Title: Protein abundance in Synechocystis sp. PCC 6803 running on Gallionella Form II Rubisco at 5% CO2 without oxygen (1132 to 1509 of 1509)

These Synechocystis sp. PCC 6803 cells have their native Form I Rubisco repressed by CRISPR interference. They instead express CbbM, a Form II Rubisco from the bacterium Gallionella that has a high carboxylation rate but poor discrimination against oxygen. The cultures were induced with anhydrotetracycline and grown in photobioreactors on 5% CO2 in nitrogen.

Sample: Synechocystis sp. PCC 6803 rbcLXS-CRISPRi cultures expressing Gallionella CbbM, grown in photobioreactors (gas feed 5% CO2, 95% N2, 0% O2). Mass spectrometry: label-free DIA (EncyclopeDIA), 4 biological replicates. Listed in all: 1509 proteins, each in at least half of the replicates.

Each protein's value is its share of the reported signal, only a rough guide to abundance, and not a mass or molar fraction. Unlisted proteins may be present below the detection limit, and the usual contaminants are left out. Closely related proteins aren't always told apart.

Putative quercetin 2,3-dioxygenase sll1773 (sll1773) [P73623]: 14 ppm; Slr0291 protein (slr0291) [P74412]: 14 ppm; Slr1811 protein (slr1811) [P73696]: 14 ppm; Putative pyruvate-flavodoxin oxidoreductase (nifJ) [P52965]: 14 ppm; Sll1693 protein (sll1693) [P73705]: 14 ppm; Putative zinc metalloprotease slr1821 (slr1821) [P73714]: 14 ppm; Slr0334 protein (slr0334) [Q55542]: 14 ppm; NAD(P)H-quinone oxidoreductase chain 4-1 (ndhD1) [P32421]: 14 ppm; Slr1533 protein (slr1533) [P74219]: 14 ppm; Sll0606 protein (sll0606) [Q55723]: 14 ppm; ABC transporter (slr1901) [P73329]: 14 ppm; Antitoxin (ssl5095) [Q6ZEN5]: 14 ppm; Delta(24)-sterol C-methyltransferase (erg6) [Q55809]: 14 ppm; Fructokinase (cscK) [P73521]: 14 ppm; Bifunctional NMN adenylyltransferase/Nudix hydrolase (slr0787) [Q55928]: 14 ppm.
Slr0482 protein (slr0482) [Q55175]: 14 ppm; Large ribosomal subunit protein bL35 (rpmI) [P48959]: 13 ppm; Ribonuclease HI (rnhA) [Q55801]: 13 ppm; Sll1308 protein (sll1308) [P73591]: 13 ppm; Homoserine kinase (thrB) [P73646]: 13 ppm; MorR protein (morR) [P72730]: 13 ppm; Sll1730 protein (sll1730) [P73396]: 13 ppm; Ribosomal RNA small subunit methyltransferase H (rsmH) [P73460]: 13 ppm; Slr1931 protein (slr1931) [P74483]: 13 ppm; Cation-transporting ATPase E1-E2 ATPase (sll0672) [Q59999]: 13 ppm; ATP-dependent DNA helicase (uvrD) [P73465]: 13 ppm; Slr1773 protein (slr1773) [P72768]: 13 ppm; Sll1378 protein (sll1378) [P74164]: 13 ppm; Sll0141 protein (sll0141) [P74462]: 13 ppm; Ribosome maturation factor RimP (rimP) [P72687]: 12 ppm.
Probable RNA polymerase sigma-C factor (sigC) [Q59996]: 12 ppm; Putative gluconeogenesis factor (sll0154) [Q55575]: 12 ppm; histidine kinase (slr0484) [Q55177]: 12 ppm; Glucokinase (glk) [Q55855]: 12 ppm; 6-phosphogluconolactonase (pgl) [P74618]: 12 ppm; Extracellular solute-binding protein (slr1740) [P73732]: 12 ppm; Slr5023 protein (slr5023) [Q6ZEV7]: 12 ppm; Slr6042 protein (slr6042) [Q6YRW2]: 12 ppm; Tymocyte protein cThy28kD (slr1468) [P74153]: 12 ppm; Slr0719 protein (slr0719) [Q55201]: 12 ppm; Slr0806 protein (slr0806) [P74033]: 12 ppm; Slr1339 protein (slr1339) [P74075]: 12 ppm; Ribosomal RNA small subunit methyltransferase I (rsmI) [P74038]: 12 ppm; ABC transporter (sll0759) [Q55619]: 12 ppm; Glutathione hydrolase proenzyme (ggt) [P74181]: 12 ppm.
Ribonucleoside-diphosphate reductase subunit alpha (nrdA) [P74240]: 12 ppm; peptidylprolyl isomerase (slr0208) [Q55780]: 11 ppm; Slr0929 protein (slr0929) [Q55501]: 11 ppm; Chaperone protein ClpB 1 (clpB1) [P74459]: 11 ppm; Ycf53-like protein (sll0558) [P72583]: 11 ppm; Slr1087 protein (slr1087) [P72923]: 11 ppm; Uncharacterized protein (ssl5065) [Q6ZER5]: 11 ppm; PatA subfamily (sll0038) [Q55448]: 11 ppm; Sll0888 protein (sll0888) [Q55360]: 11 ppm; Carboxylic ester hydrolase (slr8023) [Q6ZE69]: 11 ppm; Ribonucleoside-diphosphate reductase subunit beta (slr0591) [P74732]: 11 ppm; Urease accessory protein UreE (ureE) [P73462]: 11 ppm; DNA-binding dual master transcriptional regulator RpaA (rpaA) [Q55890]: 11 ppm; Slr1962 protein (slr1962) [P74100]: 11 ppm; Peptide methionine sulfoxide reductase MsrA 2 (msrA2) [P72800]: 11 ppm.
Slr0226 protein (slr0226) [Q55698]: 11 ppm; Slr1472 protein (slr1472) [P74156]: 11 ppm; Poly(3-hydroxyalkanoate) polymerase subunit PhaE (phaE) [P73389]: 11 ppm; Alanine dehydrogenase (sll1682) [P72775]: 10 ppm; Photosystem II reaction center Psb28 protein (slr1739) [P73731]: 10 ppm; PhoH-like protein (slr2047) [P73090]: 10 ppm; Uncharacterized HTH-type transcriptional regulator sll1512 (sll1512) [P72979]: 10 ppm; Iron-sulfur cluster assembly SufBD family protein slr0074 (slr0074) [Q55790]: 10 ppm; Sll1477 protein (sll1477) [P74619]: 10 ppm; Protein SphX (sphX) [Q55200]: 10 ppm; Magnesium transporter MgtE (mgtE) [P73368]: 10 ppm; Uncharacterized tRNA/rRNA methyltransferase slr0955 (slr0955) [P74328]: 10 ppm; beta-N-acetylhexosaminidase (bgl) [P74340]: 10 ppm; UDP-N-acetylmuramoylalanine--D-glutamate ligase (murD) [P73668]: 10 ppm; 2-methyl-6-phytyl-1,4-hydroquinone methyltransferase (sll0418) [P74388]: 10 ppm.
Sll0149 protein (sll0149) [P74452]: 9.9 ppm; Flavodoxin (isiB) [P27319]: 9.9 ppm; UDP-3-O-acylglucosamine N-acyltransferase (lpxD) [Q55612]: 9.8 ppm; CRISPR-associated RAMP Cmr3 (sll7089) [Q6ZEA9]: 9.7 ppm; Sll0443 protein (sll0443) [P74685]: 9.7 ppm; NAD(P)H-quinone oxidoreductase chain 5 (ndhF) [Q55429]: 9.6 ppm; Bifunctional pantoate ligase/cytidylate kinase (panC/cmk) [Q55074]: 9.6 ppm; Monophosphatase (sll1329) [P74542]: 9.5 ppm; Sirohydrochlorin cobaltochelatase (cbiX) [Q55451]: 9.5 ppm; Uncharacterized protein slr0516 (slr0516) [Q55837]: 9.5 ppm; Sll0761 protein (sll0761) [Q55617]: 9.5 ppm; Long-chain acyl-[acyl-carrier-protein] reductase (sll0209) [Q55687]: 9.3 ppm; Slr1818 protein (slr1818) [P73706]: 9.1 ppm; Slr1024 protein (slr1024) [P73135]: 9.1 ppm; Slr1395 protein (slr1395) [P73187]: 9.1 ppm.
16.6 kDa small heat shock protein, molecular chaperon (hsp17) [P72977]: 9.1 ppm; Ferredoxin (slr2059) [P73811]: 9 ppm; Acetyl-coenzyme A carboxylase carboxyl transferase subunit alpha (accA) [P74638]: 9 ppm; Magnesium-protoporphyrin O-methyltransferase (chlM) [Q55467]: 9 ppm; Glutamate racemase (murI) [P73737]: 8.9 ppm; Sll0752 protein (sll0752) [Q55627]: 8.9 ppm; Slr1100 protein (slr1100) [P72744]: 8.9 ppm; Uncharacterized SufE-like protein slr1419 (slr1419) [P74523]: 8.9 ppm; Slr1207 protein (slr1207) [P73357]: 8.9 ppm; Uroporphyrinogen-III C-methyltransferase (cobA) [Q55749]: 8.9 ppm; Transposase (sll0650) [P72947]: 8.9 ppm; beta-fructofuranosidase (lim17) [P74573]: 8.9 ppm; Sll0827 protein (sll0827) [Q55425]: 8.8 ppm; PmbA protein (pmbA) [P73501]: 8.7 ppm; Metalloprotease slr0863 (slr0863) [P73754]: 8.7 ppm.
Slr0362 protein (slr0362) [Q55579]: 8.6 ppm; Slr0306 protein (slr0306) [Q55910]: 8.6 ppm; Carboxysome assembly protein CcmN (ccmN) [P72757]: 8.6 ppm; Sll1634 protein (sll1634) [P73453]: 8.5 ppm; Sll0446 protein (sll0446) [P74682]: 8.5 ppm; 4-diphosphocytidyl-2-C-methyl-D-erythritol kinase (ispE) [P72663]: 8.4 ppm; Slr1768 protein (slr1768) [P73049]: 8.3 ppm; Sll0008 protein (sll0008) [Q55677]: 8.2 ppm; Mannose-6-phosphate isomerase (manA) [P73377]: 8.2 ppm; Lipid II isoglutaminyl synthase (glutamine-hydrolyzing) subunit GatD (gatD) [P73734]: 8.1 ppm; Slr0300 protein (slr0300) [Q55904]: 8.1 ppm; Sll1956 protein (sll1956) [P73813]: 8 ppm; Probable signal peptidase I-2 (lepB2) [P73157]: 7.9 ppm; Slr1210 protein (slr1210) [P73361]: 7.8 ppm; Serine esterase (sll1284) [P73192]: 7.8 ppm.
Uncharacterized protein sll0546 (sll0546) [Q55397]: 7.7 ppm; 7-beta-(4-carbaxybutanamido)cephalosporanic acid acylase (slr0378) [Q55592]: 7.7 ppm; Slr1767 protein (slr1767) [P73045]: 7.7 ppm; CinA-like protein (slr0427) [Q55760]: 7.6 ppm; Slr1579 protein (slr1579) [P74611]: 7.6 ppm; Slr1032 protein (slr1032) [P73142]: 7.6 ppm; Precorrin isomerase (slr1467) [P74152]: 7.6 ppm; Global nitrogen regulator (ntcA) [P33779]: 7.6 ppm; Uncharacterized protein (slr5110) [Q6ZEM0]: 7.6 ppm; Guanidine hydrolase (gdmH) [P73270]: 7.5 ppm; Sll0072 protein (sll0072) [Q55133]: 7.5 ppm; Probable cysteine desulfurase (csd) [Q55793]: 7.5 ppm; Sll0034 protein (sll0034) [Q55454]: 7.5 ppm; Cytoplasmic membrane protein for maltose uptake (malK) [P73468]: 7.4 ppm; Potassium-transporting ATPase ATP-binding subunit (kdpB) [P73867]: 7.4 ppm.
PatA subfamily (slr1693) [P74294]: 7.4 ppm; Sll1062 protein (sll1062) [P72635]: 7.3 ppm; Sll1359 protein (sll1359) [P73509]: 7.3 ppm; Sulfate-binding protein (sbpA) [Q01903]: 7.3 ppm; Acetolactate synthase (ilvG) [P73913]: 7.3 ppm; Sll0493 protein (sll0493) [Q55496]: 7.3 ppm; Shikimate dehydrogenase (NADP(+)) (aroE) [P74591]: 7.3 ppm; UPF0426 protein ssl0294 (ssl0294) [P74786]: 7.3 ppm; Slr0351 protein (slr0351) [Q57456]: 7.2 ppm; dimethylallyltranstransferase (crtE) [P72683]: 7.2 ppm; Glutamyl-tRNA reductase (hemA) [P28463]: 7.2 ppm; S-adenosyl-methionine: precorrin-2 methyltransferase (cbiL) [P73644]: 7.1 ppm; Sll1173 protein (sll1173) [P74191]: 7.1 ppm; Sll0176 protein (sll0176) [Q55554]: 7.1 ppm; Ssl8008 protein (ssl8008) [Q6ZE84]: 7 ppm.
Uncharacterized ABC transporter ATP-binding protein sll0415 (sll0415) [P22040]: 7 ppm; N-acetylmuramic acid 6-phosphate etherase (murQ) [P73585]: 7 ppm; GTPase Era (era) [Q55526]: 6.9 ppm; Slr1235 protein (slr1235) [P73482]: 6.9 ppm; Slr0882 protein (slr0882) [P73566]: 6.9 ppm; Mannosyltransferase B (rfbU) [P72900]: 6.9 ppm; Glycolate oxidase subunit GlcE (glcE) [P72842]: 6.9 ppm; Sll1020 protein (sll1020) [P72930]: 6.7 ppm; Slr1638 protein (slr1638) [P74354]: 6.7 ppm; 15-cis-phytoene synthase (crtB) [P37294]: 6.6 ppm; Slr0209 protein (slr0209) [Q55782]: 6.6 ppm; DNA topoisomerase 4 subunit A (parC) [P73077]: 6.5 ppm; Slr1302 protein (slr1302) [P72840]: 6.5 ppm; site-specific DNA-methyltransferase (adenine-specific) (slr6095) [Q6YRQ9]: 6.4 ppm; Slr0106 protein (slr0106) [Q55877]: 6.4 ppm.
GTPase Der (der) [P74120]: 6.4 ppm; D-ribulose kinase (slr1420) [P74524]: 6.4 ppm; Protoporphyrinogen IX oxidase (hemJ) [P72793]: 6.3 ppm; UvrABC system protein B (uvrB) [Q55170]: 6.3 ppm; Sll1367 protein (sll1367) [P74544]: 6.3 ppm; Uncharacterized ribonuclease sll1290 (sll1290) [P73177]: 6.3 ppm; Lipid II isoglutaminyl synthase (glutamine-hydrolyzing) subunit MurT (murT) [P74303]: 6.2 ppm; Slr0869 protein (slr0869) [P73765]: 6.2 ppm; UDP-N-acetylmuramate--L-alanine ligase (murC) [P74528]: 6.1 ppm; Peptide chain release factor 3 (prfC) [P73473]: 6.1 ppm; Sll1751 protein (sll1751) [P73060]: 6.1 ppm; UTP--glucose-1-phosphate uridylyltransferase (cugP) [P74285]: 5.9 ppm; Slr6012 protein (slr6012) [Q6YRT3]: 5.9 ppm; Slr0439 protein (slr0439) [Q55127]: 5.8 ppm; Sll0096 protein (sll0096) [Q55883]: 5.8 ppm.
Sll5081 protein (sll5081) [Q6ZEP9]: 5.7 ppm; Circadian clock oscillator protein KaiC 1 (kaiC1) [P74646]: 5.7 ppm; Slr5018 protein (slr5018) [Q6ZEW2]: 5.6 ppm; Carboxyl-terminal-processing protease (ctpA) [Q55669]: 5.6 ppm; Membrane bound protein LytR (lytR) [P74136]: 5.6 ppm; Histidinol dehydrogenase homolog (slr0682) [P72946]: 5.5 ppm; Slr1771 protein (slr1771) [P73052]: 5.5 ppm; Slr1173 protein (slr1173) [P74254]: 5.5 ppm; 3-dehydroquinate dehydratase (aroQ) [P73367]: 5.5 ppm; Molybdopterin synthase sulfur carrier subunit (ssr1527) [P74768]: 5.5 ppm; Uncharacterized transporter sll0640 (sll0640) [P72958]: 5.5 ppm; Sll1489 protein (sll1489) [P74601]: 5.5 ppm; Sll1481 protein (sll1481) [P74617]: 5.5 ppm; Slr0065 protein (slr0065) [Q55157]: 5.4 ppm; Sll0069 protein (sll0069) [Q55137]: 5.4 ppm.
1-acyl-sn-glycerol-3-phosphate acyltransferase (sll1848) [P74498]: 5.4 ppm; Sll1267 protein (sll1267) [P73550]: 5.4 ppm; Beta-monoglucosyldiacylglycerol synthase (sll1377) [P74165]: 5.4 ppm; Sll0513 protein (sll0513) [Q55474]: 5.3 ppm; Sll0376 protein (sll0376) [Q55751]: 5.3 ppm; Sll1885 protein (sll1885) [P74119]: 5.3 ppm; Ssl6035 protein (ssl6035) [Q6YRW9]: 5.3 ppm; UvrABC system protein A (uvrA) [P73412]: 5.3 ppm; Slr0658 protein (slr0658) [P74570]: 5.2 ppm; Uncharacterized protein (sll7043) [Q6ZEF5]: 5.2 ppm; Sll0147 protein (sll0147) [P74454]: 5.2 ppm; Phycocyanobilin:ferredoxin oxidoreductase (pcyA) [Q55891]: 5.1 ppm; Sll0066 protein (sll0066) [Q55140]: 5.1 ppm; Cytosine deaminase (codA) [P73487]: 5.1 ppm; Circadian input-output histidine kinase CikA (sll1353) [P73519]: 5.1 ppm.
Slr0022 protein (slr0022) [Q55439]: 5.1 ppm; Slr1752 protein (slr1752) [P73459]: 5.1 ppm; Slr1421 protein (slr1421) [P74525]: 5 ppm; Sll1504 protein (sll1504) [P72997]: 4.9 ppm; Slr0384 protein (slr0384) [Q55598]: 4.9 ppm; Uncharacterized protein (slr5071) [Q6ZEQ9]: 4.9 ppm; D-alanyl-D-alanine dipeptidase (ddpX) [P74268]: 4.9 ppm; Sll5066 protein (sll5066) [Q6ZER4]: 4.9 ppm; Uncharacterized protein sll0036 (sll0036) [Q55452]: 4.8 ppm; Ssl0353 protein (ssl0353) [Q55772]: 4.8 ppm; Uncharacterized protein slr0245 (slr0245) [P72702]: 4.8 ppm; NarL subfamily (slr0312) [Q55919]: 4.8 ppm; DNA mismatch repair protein MutS (mutS) [P73769]: 4.8 ppm; Sll0023 protein (sll0023) [Q55658]: 4.7 ppm; Putative 8-amino-7-oxononanoate synthase (bioF) [P74770]: 4.7 ppm.
Probable nicotinate-nucleotide pyrophosphorylase [carboxylating] (nadC) [P74301]: 4.7 ppm; Slr0386 protein (slr0386) [Q55601]: 4.7 ppm; NAD(P) transhydrogenase subunit beta (pntB) [P73500]: 4.7 ppm; Aklaviketone reductase (sll1825) [P73288]: 4.6 ppm; Anthranilate phosphoribosyltransferase (trpD) [P73617]: 4.6 ppm; Sll0318 protein (sll0318) [Q57473]: 4.6 ppm; Circadian clock protein KaiB2 (kaiB2) [P73859]: 4.6 ppm; Slr1610 protein (slr1610) [P72888]: 4.5 ppm; OmpR subfamily (sll0396) [Q55733]: 4.4 ppm; Sll0169 protein (sll0169) [Q55559]: 4.4 ppm; Iron-sulfur cluster assembly SufBD family protein slr0076 (slr0076) [Q55792]: 4.3 ppm; Sll0183 protein (sll0183) [Q55773]: 4.3 ppm; Ycf22 protein (ycf22) [P73029]: 4.3 ppm; Ssl3451 protein (ssl3451) [P73286]: 4.3 ppm; Slr0765 protein (slr0765) [Q55987]: 4.2 ppm.
Slr0487 protein (slr0487) [Q55178]: 4.2 ppm; Sll0325 protein (sll0325) [Q55634]: 4.2 ppm; ParA family plasmid partitioning protein (slr8015) [Q6ZE77]: 4.2 ppm; Slr0723 protein (slr0723) [P72668]: 4.1 ppm; Slr0613 protein (slr0613) [P72582]: 4.1 ppm; HtaR suppressor protein (sohA) [P72669]: 3.9 ppm; Renin-binding protein (slr1975) [P74124]: 3.8 ppm; Xylose repressor (xylR) [Q55536]: 3.8 ppm; Uncharacterized isomerase slr1019 (slr1019) [P73125]: 3.8 ppm; Sll1399 protein (sll1399) [P72617]: 3.7 ppm; ATP-dependent proteinase BsgA (sll0195) [Q55701]: 3.7 ppm; Riboflavin biosynthesis protein RibD (ribD) [Q55158]: 3.7 ppm; Slr1704 protein (slr1704) [P73207]: 3.6 ppm; Sll0361 protein (sll0361) [P74424]: 3.6 ppm; Light-independent protochlorophyllide reductase subunit B (chlB) [Q55607]: 3.6 ppm.
L-aspartate oxidase (nadB) [P74562]: 3.6 ppm; Acetate kinase (ackA) [P73162]: 3.6 ppm; Iron-regulated protein (frpC) [P73019]: 3.6 ppm; Monoglucosyldiacylglycerol epimerase (MgdE) [P74167]: 3.5 ppm; 4-hydroxythreonine-4-phosphate dehydrogenase (pdxA) [Q55982]: 3.5 ppm; Uncharacterized protein sll1895 (sll1895) [P74101]: 3.5 ppm; Slr1232 protein (slr1232) [P73477]: 3.5 ppm; Sll0216 protein (sll0216) [P72724]: 3.4 ppm; Glutamine-dependent NAD(+) synthetase (nadE) [P74292]: 3.3 ppm; 33 kDa chaperonin (hslO) [P73910]: 3.2 ppm; Putative esterase sll0410 (sll0410) [Q55116]: 3.1 ppm; 5'-nucleotidase SurE (surE) [P74709]: 3.1 ppm; UPF0754 thylakoid membrane protein sll0412 (sll0412) [Q55115]: 3.1 ppm; Slr2053 protein (slr2053) [P73096]: 3.1 ppm; Transcription-repair-coupling factor (mfd) [Q55750]: 3.1 ppm.
Slr1814 protein (slr1814) [P73699]: 3.1 ppm; Bifunctional protein FolD (folD) [Q55626]: 3.1 ppm; Slr1927 protein (slr1927) [P74479]: 3 ppm; Endonuclease MutS2 (mutS2) [P73625]: 3 ppm; High-affinity branched-chain amino acid transport ATP-binding protein (braG or livF) [Q55753]: 2.9 ppm; Uncharacterized AAA domain-containing protein ycf46 (ycf46) [Q55174]: 2.8 ppm; ABC transporter (sll0489) [Q55816]: 2.8 ppm; Slr0287 protein (slr0287) [P74411]: 2.8 ppm; Guanylate kinase (gmk) [P72648]: 2.7 ppm; Thiamine-monophosphate kinase (thiL) [P72787]: 2.7 ppm; Slr1971 protein (slr1971) [P74114]: 2.7 ppm; L-threonylcarbamoyladenylate synthase (sll1866) [P74144]: 2.7 ppm; Putative biopolymer transport protein ExbD (slr0678) [P72942]: 2.7 ppm; Ribosomal RNA small subunit methyltransferase A (rsmA) [P72666]: 2.7 ppm; Slr1315 protein (slr1315) [P72589]: 2.6 ppm.
Helicase of the snf2/rad54 family (sll1366) [P74552]: 2.6 ppm; ABC transporter (slr1149) [P73278]: 2.6 ppm; Urease accessory protein UreG (ureG) [P72955]: 2.5 ppm; Sll0815 protein (sll0815) [P74042]: 2.5 ppm; Uncharacterized protein slr1875 (slr1875) [P73633]: 2.5 ppm; Serine/threonine-protein kinase C (spkC) [P74745]: 2.4 ppm; Regulatory protein for beta-lactamase (sll1005) [P73023]: 2.4 ppm; Uncharacterized protein (sll8012) [Q6ZE80]: 2.4 ppm; Phosphate import ATP-binding protein PstB 2 (pstB2) [Q55195]: 2.4 ppm; Slr1363 protein (slr1363) [P73537]: 2.3 ppm; Riboflavin biosynthesis protein RibBA (ribBA) [P74104]: 2.3 ppm; N-acyl-L-amino acid amidohydrolase (ama) [P74654]: 2.3 ppm; Sll0471 protein (sll0471) [Q55846]: 2.2 ppm; Sll1582 protein (sll1582) [P73197]: 2.2 ppm; Slr0727 protein (slr0727) [P72671]: 2.2 ppm.
Cysteine--tRNA ligase (cysS) [P74330]: 2.2 ppm; Slr1815 protein (slr1815) [P73700]: 2.2 ppm; Putative diflavin flavoprotein A 2 (dfa2) [P72723]: 2.2 ppm; Sll1273 protein (sll1273) [P73541]: 2.1 ppm; Cation or drug efflux system protein (slr0454) [P74693]: 2.1 ppm; Thioredoxin-like protein slr0233 (slr0233) [P52232]: 2.1 ppm; Slr1799 protein (slr1799) [P72813]: 2.1 ppm; Plasmid partitioning protein (slr8016) [Q6ZE76]: 2.1 ppm; Slr1122 protein (slr1122) [P72645]: 2.1 ppm; Antiviral protein (ski2) [P74686]: 2.1 ppm; Sll0445 protein (sll0445) [P74683]: 2 ppm; DNA polymerase I (polA) [Q55971]: 1.9 ppm; histidine kinase (sll1296) [P73172]: 1.9 ppm; Phosphoadenosine 5'-phosphosulfate reductase (cysH) [P72794]: 1.9 ppm; Succinate--CoA ligase (sucC) [P72927]: 1.9 ppm.
Sll1293 protein (sll1293) [P73174]: 1.9 ppm; Uncharacterized ABC transporter ATP-binding protein sll0182 (sll0182) [Q55774]: 1.8 ppm; ABC transporter (sll1927) [P73220]: 1.8 ppm; Ssl7038 protein (ssl7038) [Q6ZEG0]: 1.8 ppm; Sll1507 protein (sll1507) [P72989]: 1.7 ppm; Sll1135 protein (sll1135) [P73476]: 1.7 ppm; Heme oxygenase 2 (pbsA2) [P74133]: 1.7 ppm; 2-phytyl-1,4-naphtoquinone methyltransferase (menG) [P72818]: 1.6 ppm; Sll0157 protein (sll0157) [Q55571]: 1.6 ppm; Magnesium-chelatase subunit ChlD (chlD) [P72772]: 1.6 ppm; Ycf51-like protein (sll1702) [P73690]: 1.6 ppm; Slr1143 protein (slr1143) [P73272]: 1.6 ppm; Slr1053 protein (slr1053) [P73018]: 1.5 ppm; Slr0121 protein (slr0121) [Q55897]: 1.4 ppm; Sll1272 protein (sll1272) [P73542]: 1.4 ppm.
Slr0635 protein (slr0635) [Q55712]: 1.4 ppm; Sll0995 protein (sll0995) [P73130]: 1.4 ppm; Protein IcfG (icfG) [P37979]: 1.4 ppm; Deoxyguanosinetriphosphate triphosphohydrolase-like protein (sll0398) [Q55731]: 1.4 ppm; Ssr0657 protein (ssr0657) [P74434]: 1.3 ppm; Quinolinate synthase (nadA) [P74578]: 1.2 ppm; Slr1870 protein (slr1870) [P73622]: 1.2 ppm; Processing protease (sll2009) [P73669]: 1.2 ppm; Sll0565 protein (sll0565) [P74742]: 1.2 ppm; Slr6096 protein (slr6096) [Q6YRQ8]: 1.2 ppm; Slr0959 protein (slr0959) [P74332]: 1.2 ppm; Sll5048 protein (sll5048) [Q6ZET2]: 1.1 ppm; GTPase Obg (obg) [P72931]: 1.1 ppm; Ferredoxin-thioredoxin reductase, variable chain (ftrV) [Q55781]: 1.1 ppm; Slr1721 protein (slr1721) [P73852]: 1.1 ppm.
Periplasmic binding protein component of an ABC type zinc uptake transporter (zntC) [P73085]: 1.1 ppm; histidine kinase (slr1983) [P74139]: 1 ppm; Ssl0788 protein (ssl0788) [P72570]: 0.97 ppm; Putative ABC transporter ATP-binding protein sll0385 (sll0385) [Q55740]: 0.95 ppm; 7-cyano-7-deazaguanine synthase (queC) [Q55468]: 0.95 ppm; Slr1206 protein (slr1206) [P73356]: 0.94 ppm; tRNA threonylcarbamoyladenosine biosynthesis protein TsaE (tsaE) [P74415]: 0.91 ppm; Slr0935 protein (slr0935) [P74300]: 0.89 ppm; UDP-N-acetylglucosamine--N-acetylmuramyl-(pentapeptide) pyrophosphoryl-undecaprenol N-acetylglucosamine transferase (murG) [P74657]: 0.89 ppm; Slr1644 protein (slr1644) [P74366]: 0.87 ppm; Uncharacterized protein sll0005 (sll0005) [Q55680]: 0.86 ppm; Sll1570 protein (sll1570) [P73217]: 0.85 ppm; Sll1084 protein (sll1084) [P73260]: 0.79 ppm; Sll1584 protein (sll1584) [P73195]: 0.78 ppm; Auxin-induced protein (slr0545) [Q55493]: 0.74 ppm.
Slr0816 protein (slr0816) [P74049]: 0.73 ppm; Sll0441 protein (sll0441) [P74688]: 0.72 ppm; Slr1618 protein (slr1618) [P72896]: 0.7 ppm; histidine kinase (sll1555) [P74288]: 0.68 ppm; Glycolate oxidase iron-sulfur subunit (glcF) [P73119]: 0.62 ppm; Sll0068 protein (sll0068) [Q55138]: 0.59 ppm; Uncharacterized protein sll0925 (sll0925) [P72873]: 0.58 ppm; Replicative DNA helicase DnaB (dnaB) [Q55418]: 0.56 ppm; Sll5004 protein (sll5004) [Q6ZEX6]: 0.37 ppm; CRISPR type III-associated protein domain-containing protein (sll7087) [Q6ZEB1]: 0.37 ppm; Sll0268 protein (sll0268) [P74399]: 0.36 ppm; Extracellular solute-binding protein (sll1699) [P73693]: 0.34 ppm; Sll0487 protein (sll0487) [Q55818]: 0.28 ppm; Penicillin-binding protein 1B (mrcA) [P74216]: 0.28 ppm; Succinyl-CoA synthetase (sucD) [P74286]: 0.25 ppm.
Slr1674 protein (slr1674) [P74262]: 0.21 ppm; Slr1929 protein (slr1929) [P74481]: 0.18 ppm; UDP-N-acetyl-D-mannosaminuronic acid transferase (rffM) [P74183]: 0.14 ppm.